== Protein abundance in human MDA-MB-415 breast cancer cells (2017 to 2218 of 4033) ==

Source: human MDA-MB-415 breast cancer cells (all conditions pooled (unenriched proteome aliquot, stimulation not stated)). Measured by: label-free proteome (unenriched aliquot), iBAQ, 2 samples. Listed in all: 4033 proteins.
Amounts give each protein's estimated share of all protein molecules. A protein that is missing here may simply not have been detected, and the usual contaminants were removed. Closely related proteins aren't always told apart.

- GSTZ1 [G3V5T0]	36 ppm
- TES [Q9UGI8]	36 ppm
- RPP30 [P78346]	36 ppm
- PDE12 [Q6L8Q7]	36 ppm
- KCTD1/KCTD21 [Q719H9]	36 ppm
- ELP1 [O95163]	36 ppm
- EIF2B3 [Q9NR50]	36 ppm
- TBRG4 [Q969Z0]	36 ppm
- LSS [P48449]	36 ppm
- NAGA [P17050]	36 ppm
- FKBPL [Q9UIM3]	36 ppm
- ALG6 [Q9Y672]	36 ppm
- PTMA [P06454]	36 ppm, detected in 1 of 2
- PRPF4 [O43172]	36 ppm
- PTGFRN [Q9P2B2]	36 ppm
- STXBP3 [O00186]	35 ppm
- DTD1 [Q8TEA8]	35 ppm, detected in 1 of 2
- CYBC1 [Q9BQA9]	35 ppm
- TOE1 [Q96GM8]	35 ppm
- HNRNPH2 [P55795]	35 ppm
- RHOT2 [Q8IXI1]	35 ppm
- RPRD1A [Q96P16]	35 ppm
- DHX38 [Q92620]	35 ppm
- YTHDF1 [Q9BYJ9]	35 ppm
- OSGEP [Q9NPF4]	35 ppm
- NDUFV1 [P49821]	35 ppm
- PPP1R13B [Q96KQ4]	35 ppm
- TBC1D15 [Q8TC07]	35 ppm
- PYCR2 [Q96C36]	35 ppm
- ZC3HAV1 [Q7Z2W4]	35 ppm
- HID1 [Q8IV36]	35 ppm
- HLA-B [P01889]	35 ppm
- PRPSAP2 [O60256]	35 ppm
- PARP14 [Q460N5]	34 ppm
- PLOD1 [Q02809]	34 ppm
- ENPP4 [Q9Y6X5]	34 ppm
- MB [P02144]	34 ppm
- STAT6 [P42226]	34 ppm
- NNT [Q13423]	34 ppm
- FUBP3 [Q96I24]	34 ppm
- VPS33A [Q96AX1]	34 ppm
- DSP [P15924]	34 ppm
- ACP2 [P11117]	34 ppm
- LMF2 [Q9BU23]	34 ppm
- STAMBP [O95630]	34 ppm
- HMGCS1 [Q01581]	34 ppm
- HERC4 [Q5GLZ8]	34 ppm
- SAR1B [Q9Y6B6]	34 ppm
- EPS15L1 [Q9UBC2]	34 ppm
- BRCC3 [P46736]	34 ppm
- SLC16A1 [P53985]	34 ppm
- RFC4 [P35249]	34 ppm
- ACAD9 [Q9H845]	34 ppm
- TRMT61A [Q96FX7]	34 ppm
- TIMM8A [O60220]	33 ppm
- MICU1 [Q9BPX6]	33 ppm
- SEC24B [O95487]	33 ppm
- SIN3A [Q96ST3]	33 ppm
- ATXN2L [Q8WWM7]	33 ppm
- PITX1/PITX2/PITX3 [P78337]	33 ppm
- STK38 [Q15208]	33 ppm
- PRPF6 [O94906]	33 ppm
- DR1 [Q01658]	33 ppm
- PUS7 [Q96PZ0]	33 ppm
- GNAS [P63092]	33 ppm
- MINPP1 [Q9UNW1]	33 ppm
- CFAP20 [Q9Y6A4]	33 ppm
- REPS1 [Q96D71]	33 ppm
- HS1BP3 [Q53T59]	33 ppm
- FBXO3 [Q9UK99]	33 ppm
- MRPS11 [P82912]	33 ppm
- PRC1 [O43663]	33 ppm
- GID8 [Q9NWU2]	33 ppm
- RP2 [O75695]	33 ppm
- DCTN4 [Q9UJW0]	33 ppm
- MRPS9 [P82933]	33 ppm
- CAB39L [Q9H9S4]	33 ppm
- XPOT [O43592]	33 ppm
- RTL8C/RTL8A/RTL8B [A6ZKI3]	33 ppm
- SNX24 [Q9Y343]	33 ppm
- TBL2 [Q9Y4P3]	33 ppm
- GGA1 [Q9UJY5]	33 ppm
- RPL36AL/RPL36A [Q969Q0]	33 ppm
- DNMT1 [P26358]	32 ppm
- AP1M1 [Q9BXS5]	32 ppm
- LANCL1 [O43813]	32 ppm
- TSR1 [Q2NL82]	32 ppm
- NAXD [Q8IW45]	32 ppm
- RRAGA/RRAGB [Q7L523]	32 ppm
- COG6 [Q9Y2V7]	32 ppm
- PLAA [Q9Y263]	32 ppm
- ABHD16A [O95870]	32 ppm
- HAGH [Q16775]	32 ppm
- NUP54 [Q7Z3B4]	32 ppm
- FAR1 [Q8WVX9]	32 ppm
- PXMP4 [Q9Y6I8]	32 ppm
- NCKAP1 [Q9Y2A7]	32 ppm
- EXOC4 [Q96A65]	31 ppm
- HIKESHI [Q53FT3]	31 ppm
- BCAM [P50895]	31 ppm
- TBCE [Q15813]	31 ppm
- ARHGAP35 [Q9NRY4]	31 ppm
- MAN2B1 [O00754]	31 ppm
- CMAS [Q8NFW8]	31 ppm
- ARL8B [Q9NVJ2]	31 ppm
- LPCAT1 [Q8NF37]	31 ppm
- CDIPT [O14735]	31 ppm
- TPR [P12270]	31 ppm
- SMC1A [Q14683]	31 ppm
- CDK4 [P11802]	31 ppm
- CHMP3 [Q9Y3E7]	31 ppm
- BPGM [P07738]	31 ppm
- DNAJA3 [Q96EY1]	31 ppm
- ZNF207 [O43670]	31 ppm
- PSMD10 [O75832]	31 ppm
- ITPR3 [Q14573]	31 ppm
- RBM47 [A0AV96]	31 ppm
- CC2D1A [Q6P1N0]	31 ppm
- RBX1 [P62877]	31 ppm
- SCRN2 [Q96FV2]	30 ppm
- GFM2 [Q969S9]	30 ppm
- CDK11B [P21127]	30 ppm
- RTCA [O00442]	30 ppm
- BLOC1S3 [Q6QNY0]	30 ppm
- ACOX1 [Q15067]	30 ppm
- BAIAP2 [Q9UQB8]	30 ppm
- MYLK [Q15746]	30 ppm
- PPM1A [P35813]	30 ppm
- HDHD3 [Q9BSH5]	30 ppm
- OSBPL9 [Q96SU4]	30 ppm
- CNOT1 [A5YKK6]	30 ppm
- TGM2 [P21980]	30 ppm
- AK4 [P27144]	30 ppm
- PDLIM7 [Q9NR12]	30 ppm
- UBE2T [Q9NPD8]	30 ppm
- QNG1 [Q5T6V5]	30 ppm
- NDUFA12 [Q9UI09]	30 ppm
- ACADS [P16219]	30 ppm
- ARMCX3 [Q9UH62]	30 ppm
- SARS2 [Q9NP81]	30 ppm
- ILVBL [A1L0T0]	30 ppm
- ATP13A1 [Q9HD20]	30 ppm
- RBM17 [Q96I25]	30 ppm
- ANXA1 [P04083]	30 ppm
- CHERP [Q8IWX8]	29 ppm
- MOV10 [Q9HCE1]	29 ppm
- RUSF1 [Q96GQ5]	29 ppm
- PPP4R1 [Q8TF05]	29 ppm
- SNAPIN [O95295]	29 ppm
- M0QYT0, RRM domain-containing protein	29 ppm
- CBR4 [Q8N4T8]	29 ppm
- ETHE1 [O95571]	29 ppm
- MRPL9 [Q9BYD2]	29 ppm
- APOD [P05090]	29 ppm
- GNS [P15586]	29 ppm
- SNRPB2 [P08579]	29 ppm
- TXNDC9 [O14530]	29 ppm
- CAP2 [P40123]	29 ppm
- RPS6KA3 [P51812]	28 ppm
- PNPLA4 [P41247]	28 ppm
- SLC1A4 [P43007]	28 ppm
- DIS3 [Q9Y2L1]	28 ppm
- PRORP [O15091]	28 ppm
- TAF9B/TAF9 [Q9HBM6]	28 ppm
- OGFOD1 [Q8N543]	28 ppm
- HPF1 [Q9NWY4]	28 ppm
- MRPS17 [Q9Y2R5]	28 ppm
- FNTA [P49354]	28 ppm
- SUPV3L1 [Q8IYB8]	28 ppm
- DNAJC11 [Q9NVH1]	28 ppm
- DPP7 [Q9UHL4]	28 ppm
- DDX23 [Q9BUQ8]	28 ppm
- NDUFB3 [O43676]	28 ppm
- YIPF3 [Q9GZM5]	28 ppm, detected in 1 of 2
- PREB [Q9HCU5]	28 ppm
- CIAPIN1 [Q6FI81]	28 ppm
- USP9X [Q93008]	28 ppm
- CTSH [P09668]	28 ppm
- PARD6B [Q9BYG5]	28 ppm
- GTF2F2 [P13984]	28 ppm
- PELO [Q9BRX2]	28 ppm
- VPS25 [Q9BRG1]	28 ppm, detected in 1 of 2
- EPPK1 [P58107]	28 ppm
- USP39 [Q53GS9]	28 ppm
- MGST3 [O14880]	28 ppm
- PPP3CA [Q08209]	28 ppm
- ST14 [Q9Y5Y6]	28 ppm
- GNA13 [Q14344]	28 ppm
- UBE2O [Q9C0C9]	27 ppm
- SCCPDH [Q8NBX0]	27 ppm
- HGS [O14964]	27 ppm
- INTS11 [Q5TA45]	27 ppm
- SART3 [Q15020]	27 ppm
- OSTC [Q9NRP0]	27 ppm, detected in 1 of 2
- OXCT1 [P55809]	27 ppm
- ATP6V1C1 [P21283]	27 ppm
- HS2ST1 [Q7LGA3]	27 ppm
- POLD2 [P49005]	27 ppm
- STK26 [Q9P289]	27 ppm
- MTREX [P42285]	27 ppm
- GLS [O94925]	27 ppm
- GNA11/GNA14 [P29992]	27 ppm